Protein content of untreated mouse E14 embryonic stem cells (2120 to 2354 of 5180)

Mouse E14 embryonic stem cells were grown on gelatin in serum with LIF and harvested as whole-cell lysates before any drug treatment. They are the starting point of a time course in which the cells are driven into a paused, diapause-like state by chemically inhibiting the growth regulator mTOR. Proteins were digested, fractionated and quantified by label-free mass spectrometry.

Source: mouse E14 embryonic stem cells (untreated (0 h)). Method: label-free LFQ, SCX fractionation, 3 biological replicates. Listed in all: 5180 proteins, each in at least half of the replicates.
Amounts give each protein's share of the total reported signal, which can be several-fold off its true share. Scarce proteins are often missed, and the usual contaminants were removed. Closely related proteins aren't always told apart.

2120. Riok3 – Serine/threonine-protein kinase RIO3  34 ppm
2121. Ociad1 – OCIA domain-containing protein 1  34 ppm
2122. Mrpl14 – Large ribosomal subunit protein uL14m  34 ppm
2123. Arl6 – ADP-ribosylation factor-like protein 6  34 ppm
2124. Acsl4 – Long-chain-fatty-acid--CoA ligase 4  34 ppm
2125. Anapc7 – Anaphase-promoting complex subunit 7  34 ppm
2126. Mrrf – Ribosome-recycling factor, mitochondrial  34 ppm
2127. Cnot11 – CCR4-NOT transcription complex subunit 11  34 ppm
2128. Mccc2 – Methylcrotonoyl-CoA carboxylase beta chain, mitochondrial  34 ppm
2129. Ppil4 – Peptidyl-prolyl cis-trans isomerase-like 4  34 ppm
2130. Ecpas – Proteasome adapter and scaffold protein ECM29  34 ppm
2131. Lrp2 – Low-density lipoprotein receptor-related protein 2  34 ppm
2132. Baiap2 – BAR/IMD domain-containing adapter protein 2  34 ppm
2133. Mapre2 – Microtubule-associated protein RP/EB family member 2  34 ppm
2134. Dnpep – Aspartyl aminopeptidase  34 ppm
2135. Pls3 – Plastin-3  34 ppm
2136. Syf2 – Pre-mRNA-splicing factor SYF2  33 ppm
2137. Ptbp3 – Polypyrimidine tract-binding protein 3  33 ppm
2138. Dcaf8 – DDB1- and CUL4-associated factor 8  33 ppm
2139. Drap1 – Dr1-associated corepressor  33 ppm
2140. Arfgef2 – Brefeldin A-inhibited guanine nucleotide-exchange protein 2  33 ppm
2141. Tmem263 – Transmembrane protein 263  33 ppm
2142. Enpp3 – Ectonucleotide pyrophosphatase/phosphodiesterase family member 3  33 ppm
2143. Morc1 – MORC family CW-type zinc finger protein 1  33 ppm
2144. Cstb – Cystatin-B  33 ppm
2145. Fto – Alpha-ketoglutarate-dependent dioxygenase FTO  33 ppm
2146. Atl3 – Atlastin-3  33 ppm
2147. Mrpl47 – Large ribosomal subunit protein uL29m  33 ppm
2148. Cfl2 – Cofilin-2  33 ppm
2149. Kntc1 – Kinetochore-associated protein 1  33 ppm
2150. Ints3 – Integrator complex subunit 3  33 ppm
2151. Cd2bp2 – CD2 antigen cytoplasmic tail-binding protein 2  33 ppm
2152. Phax – Phosphorylated adapter RNA export protein  33 ppm
2153. Srsf9 – Serine/arginine-rich splicing factor 9  33 ppm
2154. Znf106 – Zinc finger protein 106  33 ppm
2155. Nudt9 – ADP-ribose pyrophosphatase, mitochondrial  33 ppm
2156. Cstf2t – Cleavage stimulation factor subunit 2 tau variant  33 ppm
2157. Luc7l2 – Putative RNA-binding protein Luc7-like 2  33 ppm
2158. Raf1 – RAF proto-oncogene serine/threonine-protein kinase  33 ppm
2159. Nop16 – Nucleolar protein 16  33 ppm
2160. Ppil3 – Peptidyl-prolyl cis-trans isomerase-like 3  33 ppm
2161. H1f10 – H1 histone family, member X  33 ppm
2162. Zc3h4 – Zinc finger CCCH domain-containing protein 4  33 ppm
2163. Mad2l1 – Mitotic spindle assembly checkpoint protein MAD2A  33 ppm
2164. Ivns1abp – Influenza virus NS1A-binding protein homolog  33 ppm
2165. Mrpl41 – Large ribosomal subunit protein mL41  33 ppm
2166. Golga2 – Golgin subfamily A member 2  33 ppm
2167. Atp6v1d – V-type proton ATPase subunit D  33 ppm
2168. Rab23 – Ras-related protein Rab-23  33 ppm
2169. Rtf1 – RNA polymerase-associated protein RTF1 homolog  32 ppm
2170. Mrps15 – Small ribosomal subunit protein uS15m  32 ppm
2171. Lamtor5 – Ragulator complex protein LAMTOR5  32 ppm
2172. Taf15 – TAF15 RNA polymerase II, TATA box binding protein (TBP)-associated factor  32 ppm
2173. Znf593 – Zinc finger protein 593  32 ppm
2174. Paxbp1 – PAX3- and PAX7-binding protein 1  32 ppm
2175. Poldip2 – Polymerase delta-interacting protein 2  32 ppm
2176. Gpd1l – Glycerol-3-phosphate dehydrogenase 1-like protein  32 ppm
2177. Aamp – Angio-associated migratory cell protein  32 ppm
2178. Mrps27 – Small ribosomal subunit protein mS27  32 ppm
2179. Eci1 – Enoyl-CoA delta isomerase 1, mitochondrial  32 ppm
2180. Wdhd1 – WD repeat and HMG-box DNA-binding protein 1  32 ppm
2181. Pole4 – DNA polymerase epsilon subunit 4  32 ppm
2182. Fermt2 – Fermitin family homolog 2  32 ppm
2183. Golga4 – Golgin subfamily A member 4  32 ppm
2184. Nfrkb – Nuclear factor related to kappa-B-binding protein  32 ppm
2185. Rab5a – Ras-related protein Rab-5A  32 ppm
2186. Scyl1 – N-terminal kinase-like protein  32 ppm
2187. Oard1 – ADP-ribose glycohydrolase OARD1  32 ppm
2188. Noc2l – Nucleolar complex protein 2 homolog  32 ppm
2189. Ccdc124 – Coiled-coil domain-containing protein 124  32 ppm
2190. Dck – Deoxycytidine kinase  32 ppm
2191. Zscan10 – Zinc finger and SCAN domain-containing protein 10  32 ppm
2192. Asah1 – Acid ceramidase  32 ppm
2193. Cnot9 – CCR4-NOT transcription complex subunit 9  32 ppm
2194. Ap1g1 – AP-1 complex subunit gamma-1  32 ppm
2195. Gsto1 – Glutathione S-transferase omega-1  32 ppm
2196. Irf2bp1 – Interferon regulatory factor 2-binding protein 1  32 ppm
2197. Scaf11 – SR-related CTD-associated factor 11  32 ppm
2198. Map2k2 – Dual specificity mitogen-activated protein kinase kinase 2  32 ppm
2199. Akr1b8 – Aldose reductase-related protein 2  32 ppm
2200. Ppip5k2 – Inositol hexakisphosphate and diphosphoinositol-pentakisphosphate kinase 2  32 ppm
2201. Cyp51a1 – Lanosterol 14-alpha demethylase  32 ppm
2202. G6pdx – Glucose-6-phosphate 1-dehydrogenase X  32 ppm
2203. Babam2 – BRISC and BRCA1-A complex member 2  32 ppm
2204. Melk – Maternal embryonic leucine zipper kinase  32 ppm
2205. Ankmy2 – Ankyrin repeat and MYND domain-containing protein 2  32 ppm
2206. Prorsd1 – Prolyl-tRNA synthetase associated domain-containing protein 1  32 ppm
2207. Vps36 – Vacuolar protein-sorting-associated protein 36  31 ppm
2208. Rexo4 – RNA exonuclease 4  31 ppm
2209. Pias2 – E3 SUMO-protein ligase PIAS2  31 ppm
2210. Timm50 – Mitochondrial import inner membrane translocase subunit TIM50  31 ppm
2211. Ufl1 – E3 UFM1-protein ligase 1  31 ppm
2212. Ddx49 – Probable ATP-dependent RNA helicase DDX49  31 ppm
2213. Rcn1 – Reticulocalbin-1  31 ppm
2214. Larp4b – La-related protein 4B  31 ppm
2215. Plpbp – Pyridoxal phosphate homeostasis protein  31 ppm
2216. Gpt2 – Alanine aminotransferase 2  31 ppm
2217. Rnf17 – RING finger protein 17  31 ppm
2218. Necap1 – Adaptin ear-binding coat-associated protein 1  31 ppm
2219. Txn2 – Thioredoxin, mitochondrial  31 ppm
2220. Cstf1 – Cleavage stimulation factor subunit 1  31 ppm
2221. Apobec3 – DNA dC->dU-editing enzyme APOBEC-3  31 ppm
2222. Ube3a – Ubiquitin-protein ligase E3A  31 ppm
2223. Eea1 – Early endosome antigen 1  31 ppm
2224. Arhgef2 – Rho guanine nucleotide exchange factor 2  31 ppm
2225. Usp36 – Ubiquitin carboxyl-terminal hydrolase 36  31 ppm
2226. Ndufa9 – NADH dehydrogenase [ubiquinone] 1 alpha subcomplex subunit 9, mitochondrial  31 ppm
2227. Lima1 – LIM domain and actin-binding protein 1  31 ppm
2228. Espl1 – Separin  31 ppm
2229. Wasl – Actin nucleation-promoting factor WASL  31 ppm
2230. Ppic – Peptidyl-prolyl cis-trans isomerase C  31 ppm
2231. Atad2 – ATPase family AAA domain-containing protein 2  31 ppm
2232. Lztfl1 – Leucine zipper transcription factor-like protein 1  31 ppm
2233. Snrnp27 – U4/U6.U5 small nuclear ribonucleoprotein 27 kDa protein  31 ppm
2234. Ppp6c – Serine/threonine-protein phosphatase 6 catalytic subunit  31 ppm
2235. Prcc – Papillary Renal Cell carcinoma (Translocation-associated)  31 ppm
2236. Top2b – DNA topoisomerase 2-beta  31 ppm
2237. Ankle2 – Ankyrin repeat and LEM domain-containing protein 2  30 ppm
2238. Bckdha – 2-oxoisovalerate dehydrogenase subunit alpha, mitochondrial  30 ppm
2239. Emc1 – ER membrane protein complex subunit 1  30 ppm
2240. Ckap2 – Cytoskeleton-associated protein 2  30 ppm
2241. Apool – MICOS complex subunit Mic27  30 ppm
2242. Ung – Uracil-DNA glycosylase  30 ppm
2243. Ints7 – Integrator complex subunit 7  30 ppm
2244. Mrpl23 – Large ribosomal subunit protein uL23m  30 ppm
2245. Smg1 – Serine/threonine-protein kinase SMG1  30 ppm
2246. Rbm22 – Pre-mRNA-splicing factor RBM22  30 ppm
2247. Zfp292 – Zinc finger protein 292  30 ppm
2248. Fsaf1 – 40S small subunit processome assembly factor 1  30 ppm
2249. Arfip1 – Arfaptin-1  30 ppm
2250. Igf2r – Cation-independent mannose-6-phosphate receptor  30 ppm
2251. Orc2 – Origin recognition complex subunit 2  30 ppm
2252. Snx6 – Sorting nexin-6  30 ppm
2253. Gss – Glutathione synthetase  30 ppm
2254. Hook1 – Protein Hook homolog 1  30 ppm
2255. Ly75 – Lymphocyte antigen 75  30 ppm
2256. N4bp1 – NEDD4-binding protein 1  30 ppm
2257. Rpap1 – RNA polymerase II-associated protein 1  30 ppm
2258. Pik3r4 – Phosphoinositide 3-kinase regulatory subunit 4  30 ppm
2259. Clasp2 – CLIP-associating protein 2  30 ppm
2260. Hsd17b14 – L-fucose dehydrogenase  30 ppm
2261. Ttc39b – Tetratricopeptide repeat protein 39B  30 ppm
2262. Copg2 – Coatomer subunit gamma-2  30 ppm
2263. Mrpl16 – Large ribosomal subunit protein uL16m  30 ppm
2264. Ppp4r1 – Serine/threonine-protein phosphatase 4 regulatory subunit 1  30 ppm
2265. Rnf40 – E3 ubiquitin-protein ligase BRE1B  30 ppm
2266. Cpox – Oxygen-dependent coproporphyrinogen-III oxidase, mitochondrial  30 ppm
2267. Polr3b – DNA-directed RNA polymerase III subunit RPC2  30 ppm
2268. Hnrnph2 – Heterogeneous nuclear ribonucleoprotein H2  30 ppm
2269. Pqbp1 – Polyglutamine-binding protein 1  30 ppm
2270. Nckap1 – Nck-associated protein 1  30 ppm
2271. Mrpl46 – Large ribosomal subunit protein mL46  30 ppm
2272. Rbbp6 – E3 ubiquitin-protein ligase RBBP6  30 ppm
2273. Nras – GTPase NRas  30 ppm
2274. Atad5 – ATPase family AAA domain-containing protein 5  30 ppm
2275. Akr7a2 – Aflatoxin B1 aldehyde reductase member 2  29 ppm
2276. Thyn1 – Thymocyte nuclear protein 1  29 ppm
2277. Smap – Small acidic protein  29 ppm
2278. Prkar2a – cAMP-dependent protein kinase type II-alpha regulatory subunit  29 ppm
2279. Utp23 – rRNA-processing protein UTP23 homolog  29 ppm
2280. Rexo2 – Oligoribonuclease, mitochondrial  29 ppm
2281. Usp47 – Ubiquitin carboxyl-terminal hydrolase 47  29 ppm
2282. Cab39 – Calcium-binding protein 39  29 ppm
2283. Rars2 – Probable arginine--tRNA ligase, mitochondrial  29 ppm
2284. Gid8 – Glucose-induced degradation protein 8 homolog  29 ppm
2285. Ppme1 – Protein phosphatase methylesterase 1  29 ppm
2286. Kdm4c – Lysine-specific demethylase 4C  29 ppm
2287. Cd81 – CD81 antigen  29 ppm
2288. Nedd8 – Ubiquitin-like protein NEDD8  29 ppm
2289. Cpne3 – Copine-3  29 ppm
2290. Rprd2 – Regulation of nuclear pre-mRNA domain-containing protein 2  29 ppm
2291. Ndufs3 – NADH dehydrogenase [ubiquinone] iron-sulfur protein 3, mitochondrial  29 ppm
2292. Rnpep – Aminopeptidase B  29 ppm
2293. Armt1 – Damage-control phosphatase ARMT1  29 ppm
2294. Rbpms – RNA-binding protein with multiple splicing  29 ppm
2295. Map1s – Microtubule-associated protein 1S  29 ppm
2296. Trir – Telomerase RNA component interacting RNase  29 ppm
2297. Tbc1d13 – TBC1 domain family member 13  29 ppm
2298. Txnl4a – Thioredoxin-like protein 4A  29 ppm
2299. Dnaaf10 – Dynein axonemal assembly factor 10  28 ppm
2300. Rab8a/Rab8b – Ras-related protein Rab-8A  28 ppm
2301. Dnaaf5 – Dynein axonemal assembly factor 5  28 ppm
2302. Mtr – Methionine synthase  28 ppm
2303. Tom1 – Target of Myb1 membrane trafficking protein  28 ppm
2304. Sptlc1 – Serine palmitoyltransferase 1  28 ppm
2305. Prpf38b – Pre-mRNA-splicing factor 38B  28 ppm
2306. Eras – GTPase ERas  28 ppm
2307. Rsrc2 – Arginine/serine-rich coiled-coil protein 2  28 ppm
2308. Zbtb8os – Protein archease  28 ppm
2309. Elp4 – Elongator complex protein 4  28 ppm
2310. Zmat2 – Zinc finger matrin-type protein 2  28 ppm
2311. Wdr70 – WD repeat-containing protein 70  28 ppm
2312. Pcyt1b – Choline-phosphate cytidylyltransferase B  28 ppm
2313. Pald1 – Paladin  28 ppm
2314. Myo10 – Unconventional myosin-X  28 ppm
2315. Mrpl45 – Large ribosomal subunit protein mL45  28 ppm
2316. Use1 – Vesicle transport protein USE1  28 ppm
2317. Arid5b – AT-rich interactive domain-containing protein 5B  28 ppm
2318. Tuba1c – Tubulin alpha-1C chain  28 ppm
2319. Timm8b – Mitochondrial import inner membrane translocase subunit Tim8 B  28 ppm
2320. Lsm14a – Protein LSM14 homolog A  28 ppm
2321. Rwdd1 – RWD domain-containing protein 1  28 ppm
2322. Mtf2 – Metal-response element-binding transcription factor 2  28 ppm
2323. Smad2 – Mothers against decapentaplegic homolog 2  28 ppm
2324. Pold3 – DNA polymerase delta subunit 3  28 ppm
2325. Polr1h – DNA-directed RNA polymerase I subunit RPA12  28 ppm
2326. Arhgef1 – Rho guanine nucleotide exchange factor 1  28 ppm
2327. Zfp268 – Zinc finger protein 268  28 ppm
2328. Klhdc4 – Kelch domain-containing protein 4  28 ppm
2329. Tut1 – Speckle targeted PIP5K1A-regulated poly(A) polymerase  28 ppm
2330. Cand2 – Cullin-associated NEDD8-dissociated protein 2  28 ppm
2331. Abcf3 – ATP-binding cassette sub-family F member 3  28 ppm
2332. Pom121 – Nuclear envelope pore membrane protein POM 121  28 ppm
2333. Rabgap1 – Rab GTPase-activating protein 1  28 ppm
2334. Lamtor1 – Ragulator complex protein LAMTOR1  28 ppm
2335. Morf4l2 – Mortality factor 4-like protein 2  28 ppm
2336. Pura – Transcriptional activator protein Pur-alpha  28 ppm
2337. Mrps34 – Small ribosomal subunit protein mS34  28 ppm
2338. Bsg – Basigin  27 ppm
2339. Ppm1a – Protein phosphatase 1A  27 ppm
2340. Clptm1 – Putative lipid scramblase CLPTM1  27 ppm
2341. Gtf3c1 – General transcription factor 3C polypeptide 1  27 ppm
2342. Fxn – Frataxin, mitochondrial  27 ppm
2343. Llph – Protein LLP homolog  27 ppm
2344. Gga3 – ADP-ribosylation factor-binding protein GGA3  27 ppm
2345. Czib – CXXC motif containing zinc binding protein  27 ppm
2346. Acbd3 – Golgi resident protein GCP60  27 ppm
2347. Mfap1b/Mfap1a – Microfibrillar-associated protein 1B  27 ppm
2348. Morc2a – ATPase MORC2A  27 ppm
2349. Rab3gap2 – Rab3 GTPase-activating protein non-catalytic subunit  27 ppm
2350. Tbl2 – Transducin beta-like protein 2  27 ppm
2351. Fat1 – FAT atypical cadherin 1  27 ppm
2352. Mydgf – Myeloid-derived growth factor  27 ppm
2353. Paip2b/Paip2 – Polyadenylate-binding protein-interacting protein 2B  27 ppm
2354. Med1 – Mediator of RNA polymerase II transcription subunit 1  27 ppm